# PBANKA_0936500 replication factor C subunit 5, putative, Plasmodium berghei

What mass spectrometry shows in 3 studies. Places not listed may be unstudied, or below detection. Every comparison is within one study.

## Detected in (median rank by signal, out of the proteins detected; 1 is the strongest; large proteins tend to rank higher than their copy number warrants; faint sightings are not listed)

* zygotes: #590 of 1200 (1 study)
* schizonts: #880 of 1800 (1 study)

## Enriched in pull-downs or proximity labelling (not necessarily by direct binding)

* mCherry-PP1c pull-down vs wild-type control pull-down, in anti-RFP pull-downs from Plasmodium berghei ANKA gametocytes: 2.6× (n=5)
* mCherry-PP1c pull-down vs wild-type control pull-down, in anti-RFP pull-downs from Plasmodium berghei ANKA schizonts: 2.2× (n=5)